Title: Mus musculus Wasf2 (Actin-binding protein WASF2) (entries 1 to 178 of 357)

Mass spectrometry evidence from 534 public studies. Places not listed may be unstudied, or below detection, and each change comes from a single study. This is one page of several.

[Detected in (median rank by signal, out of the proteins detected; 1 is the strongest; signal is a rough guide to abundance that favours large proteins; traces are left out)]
- induced regulatory T cells [#300 of 3800 (1 study)]
- microglia [#400 of 6000 (9 studies, middle half 320 to 870)]
- kidney glomerulus [#530 of 8800 (1 study)]
- intestinal crypts [#370 of 4100 (1 study)]
- mast cells [#490 of 6600 (1 study)]
- cultured microglia [#630 of 7000 (1 study)]
- glomeruli [#740 of 9700 (1 study)]
- femur [#600 of 6200 (1 study)]
- RAW264.7 cells [#630 of 5100 (4 studies, 520 to 1800)]
- visceral adipose tissue [#740 of 6300 (2 studies, 670 to 810)]
- forearm bone [#760 of 6400 (1 study)]
- pelvis [#740 of 6100 (1 study)]
- J774A.1 cells [#750 of 5900 (1 study)]
- peritoneal exudate cells [#700 of 4700 (1 study)]
- peritoneal macrophages [#860 of 6800 (1 study)]
- lung neutrophils [#670 of 4000 (2 studies, 530 to 800)]
- MH22a cells [#850 of 6300 (1 study)]
- liver sinusoidal endothelial cells [#870 of 6500 (1 study)]
- liver endothelial cells [#700 of 4100 (1 study)]
- γδT17 cells [#870 of 6100 (1 study)]
- Paneth cells [#760 of 4600 (1 study)]
- thymus [#1000 of 7800 (3 studies, 1000 to 1400)]
- intestine [#1000 of 7600 (3 studies, 960 to 1400)]
- bone marrow neutrophils [#750 of 4000 (3 studies, 700 to 1200)]
- Paneth cells (Mus musculus with Salmonella enterica) [#810 of 4600 (1 study)]
- naive CD4+ T cells [#750 of 3800 (3 studies, 740 to 1300)]
- subcutaneous adipose tissue [#960 of 6200 (2 studies, 680 to 1200)]
- Hoxb8-derived macrophages [#880 of 5100 (2 studies, 610 to 1200)]
- glomerular endothelial cells [#800 of 4000 (1 study)]
- macrophages [#950 of 5500 (2 studies, 610 to 1300)]
- BMA3.1A7 cells [#980 of 5500 (1 study)]
- peritoneal mast cells [#910 of 4700 (1 study)]
- marginal zone B cells [#940 of 4900 (1 study)]
- splenic marginal zone B cells [#950 of 4900 (1 study)]
- natural killer cells [#930 of 4600 (2 studies)]
- Renca cells [#430 of 920 (1 study)]
- hematopoietic stem cells [#1000 of 4900 (2 studies, 560 to 1500)]
- bone marrow-derived macrophages [#890 of 3600 (13 studies, middle half 570 to 1000)]
- spinal cord macrophages [#1400 of 8400 (1 study)]
- cancer-associated fibroblasts [#1100 of 5500 (1 study)]
- naive CD8+ T cells [#1000 of 4700 (2 studies, 740 to 1300)]
- tenocytes [#1200 of 6200 (1 study)]
- glomerulus [#990 of 4200 (5 studies, 280 to 1700)]
- splenic red pulp macrophages [#1200 of 6400 (1 study)]
- lung tumor-derived cells [#660 of 1800 (1 study)]
- B cells [#1200 of 6000 (3 studies, 770 to 1900)]
- lineage-negative bone marrow cells [#1000 of 4000 (1 study)]
- Th17 cells [#1100 of 4600 (2 studies, 960 to 1200)]
- calvaria [#1100 of 4600 (1 study)]
- C2C12 cells [#1300 of 6100 (2 studies, 1100 to 1400)]
- gastric epithelial cells [#1100 of 4400 (1 study)]
- spleen [#1300 of 6300 (12 studies, middle half 1200 to 1500)]
- immortalized bone marrow-derived macrophages [#1100 of 4400 (5 studies, 540 to 3400)]
- cecal submucosal edema [#750 of 2100 (1 study)]
- spleen T cells [#970 of 3300 (1 study)]
- T cells [#1300 of 6100 (3 studies)]
- large intestine [#1400 of 7300 (1 study)]
- lymph node T cells [#1400 of 7000 (1 study)]
- skin fibroblasts [#1300 of 5400 (1 study)]
- blood myeloid cells [#1300 of 6000 (1 study)]
- osteoclasts [#1000 of 3400 (1 study)]
- bone marrow pro/pre-B cells [#1200 of 4200 (1 study)]
- nucleus accumbens [#1300 of 5400 (1 study)]
- lung [#1300 of 5400 (20 studies, middle half 1100 to 1600)]
- intestinal epithelial cells [#1600 of 7300 (1 study)]
- activated CD4+ T cells [#1300 of 4600 (2 studies, 1200 to 1300)]
- bone marrow-derived macrophages (Mus musculus with Mycobacterium avium) [#860 of 2100 (1 study)]
- subcutaneous white adipose tissue [#1500 of 6100 (3 studies, 1200 to 1600)]
- spleen B cells [#1400 of 5900 (2 studies, 1400 to 1500)]
- activated B cells [#1700 of 7800 (2 studies)]
- gonadal white adipocytes [#1700 of 7600 (1 study)]
- CD8+ T cells [#1500 of 6500 (14 studies, middle half 1300 to 1700)]
- cortical GFP-negative cells [#1200 of 3900 (2 studies, 920 to 1500)]
- mesangial cells [#1100 of 3500 (1 study)]
- midbrain [#1400 of 5100 (1 study)]
- activated splenocytes [#1400 of 5000 (1 study)]
- forebrain [#1700 of 7600 (1 study)]
- CD4+ T cells [#1600 of 6600 (8 studies, middle half 1500 to 1600)]
- bone marrow-derived dendritic cells [#1000 of 2900 (2 studies, 840 to 1300)]
- bone marrow [#1500 of 6200 (3 studies, 1400 to 1600)]
- saliva [#1000 of 2700 (1 study)]
- ovary [#1600 of 6900 (2 studies, 1500 to 1800)]
- podocytes [#1500 of 5500 (2 studies, 1300 to 1600)]
- aorta [#1300 of 4400 (3 studies, 1200 to 2000)]
- pancreatic cancer cells [#1700 of 7100 (1 study)]
- sublingual gland [#1200 of 3900 (1 study)]
- hepatoma cells [#1800 of 8600 (1 study)]
- B16-F10 cells [#1700 of 7400 (1 study)]
- cytotoxic T cells [#1600 of 6600 (5 studies, 1200 to 1800)]
- cortical astrocytes [#1600 of 6500 (1 study)]
- gonadal adipose tissue [#1600 of 6400 (1 study)]
- bEnd.3 cells [#1500 of 5300 (2 studies, 1100 to 1800)]
- Hoxb8-derived neutrophils [#1300 of 3900 (1 study)]
- epididymal white adipose tissue [#1600 of 6200 (3 studies, 1400 to 2900)]
- thoracic aorta [#1800 of 7900 (1 study)]
- mammary tumor cells [#1100 of 2800 (2 studies, 940 to 1300)]
- stomach [#1800 of 7700 (3 studies, 1700 to 1800)]
- distal colon [#1600 of 6000 (1 study)]
- N9 microglia [#1700 of 6300 (1 study)]
- colonic mucus [#830 of 1500 (1 study)]
- Hepa 1-6 cells [#1700 of 6100 (2 studies, 1200 to 2100)]
- abscess interface (Mus musculus with Staphylococcus aureus) [#1000 of 2200 (1 study)]
- pancreatic epithelial cells [#1600 of 5400 (1 study)]
- intestinal villus [#690 of 1000 (1 study)]
- cardiac endothelial cells [#1000 of 2100 (1 study)]
- brain endothelial cells [#1400 of 4300 (5 studies, 930 to 1800)]
- ileum [#1700 of 6100 (1 study)]
- blood basophils [#1300 of 3700 (1 study)]
- liver-recruited macrophages [#1500 of 4600 (1 study)]
- sciatic nerve [#1600 of 5500 (6 studies, 1200 to 1900)]
- submandibular gland [#1400 of 3900 (1 study)]
- renal proximal tubule cells [#1000 of 2000 (1 study)]
- embryonic fibroblasts [#1700 of 5900 (22 studies, middle half 1400 to 2200)]
- late 2-cell embryo [#1600 of 5200 (2 studies, 1500 to 1800)]
- activated T cells [#1100 of 2300 (1 study)]
- colon [#1400 of 3700 (10 studies, middle half 930 to 1800)]
- mini-oocytes [#1800 of 6000 (1 study)]
- muscle stem cells [#1800 of 5900 (2 studies, 1500 to 2000)]
- late 1-cell embryo [#1700 of 5200 (2 studies, 1500 to 1800)]
- ML-1 cells [#1900 of 7000 (1 study)]
- blastocyst [#1500 of 4400 (3 studies, 940 to 2800)]
- brown adipose tissue [#1800 of 6000 (5 studies, 860 to 2400)]
- colon epithelial cells [#1800 of 5800 (4 studies, 1600 to 3400)]
- fibroblasts [#1900 of 6400 (2 studies, 1400 to 2300)]
- kidney abscess (Mus musculus with Staphylococcus aureus) [#1100 of 2100 (1 study)]
- lung fibroblasts [#2000 of 7100 (1 study)]
- C2C12 myoblasts [#980 of 1700 (1 study)]
- lens fiber cells [#1100 of 2300 (1 study)]
- proximal colon [#1800 of 5900 (1 study)]
- pre-B cells [#1300 of 3000 (2 studies, 600 to 2000)]
- Hoxb8 progenitor cells [#1600 of 4800 (1 study)]
- paw skin [#2000 of 6900 (2 studies, 1800 to 2200)]
- peripheral nerve [#1300 of 2900 (1 study)]
- alveolar type 2 cells [#1500 of 3700 (1 study)]
- iKras PDAC cells [#1800 of 5100 (1 study)]
- bone marrow monocytes [#1600 of 4100 (1 study)]
- leukemia stem cells [#1900 of 6100 (2 studies, 1400 to 2500)]
- IMG microglial cells [#2200 of 7700 (2 studies)]
- skeletal muscle [#1800 of 5100 (4 studies, 1600 to 2500)]
- preosteoclasts [#1900 of 5600 (1 study)]
- MutuDC cells [#2000 of 6400 (1 study)]
- small intestine [#2000 of 6000 (2 studies, 1500 to 2500)]
- adipose tissue [#2100 of 6500 (1 study)]
- spinal cord neural stem cells [#1900 of 5400 (1 study)]
- MII oocytes [#1900 of 5200 (2 studies, 1800 to 1900)]
- pancreas [#2200 of 7400 (2 studies, 2000 to 2500)]
- blood progenitor cells [#2300 of 8300 (1 study)]
- BV-2 cells [#2000 of 6100 (4 studies, 1700 to 4200)]
- monocytic MDSCs [#1100 of 1900 (1 study)]
- immortalized macrophages [#1500 of 3400 (2 studies, 690 to 2400)]
- reticulocytes [#1400 of 2700 (1 study)]
- full-grown oocytes [#1500 of 3200 (2 studies)]
- alveolar macrophages [#1700 of 4000 (1 study)]
- small intestine epithelium [#1700 of 4200 (2 studies, 1100 to 2400)]
- kidney [#2000 of 5800 (18 studies, middle half 1900 to 2600)]
- bone marrow-derived dendritic cells (Mus musculus with Murine coronavirus) [#1300 of 2600 (1 study)]
- primary myoblasts [#2000 of 6000 (1 study)]
- lung tumor [#1900 of 5000 (2 studies, 1500 to 2300)]
- lung adenocarcinoma cells [#2000 of 5500 (1 study)]
- dorsal root ganglion [#2400 of 7900 (3 studies, 1700 to 3600)]
- cortical thymic epithelial cells [#1500 of 2900 (1 study)]
- AML cells [#2000 of 5600 (1 study)]
- synovial fluid [#1200 of 2000 (1 study)]
- primary hepatocytes [#1900 of 4900 (2 studies, 1300 to 2500)]
- NIH-3T3 cells [#1900 of 4900 (7 studies, 1300 to 2400)]
- CGR8 cells [#2100 of 6000 (1 study)]
- mIMCD-3 cells [#2000 of 5100 (2 studies, 1400 to 2500)]
- circle of Willis [#1800 of 4000 (1 study)]
- CLU177 cells [#1800 of 4100 (1 study)]
- neuroblastoma tumor [#2600 of 8200 (2 studies, 2500 to 2700)]
- MEF cells [#2100 of 5100 (1 study)]
- dorsal root ganglion macrophages [#1200 of 1900 (1 study)]
- LLC cells [#2100 of 5500 (1 study)]
- colon (Mus musculus with Citrobacter rodentium) [#2000 of 4700 (1 study)]
- pericytes [#2100 of 5000 (1 study)]
- RAW264.7 cells (Mus musculus with Streptococcus suis) [#1600 of 2800 (1 study)]
- colon epithelium (Mus musculus with Citrobacter rodentium) [#2400 of 6300 (1 study)]
- skin [#1500 of 2600 (4 studies, 1300 to 2100)]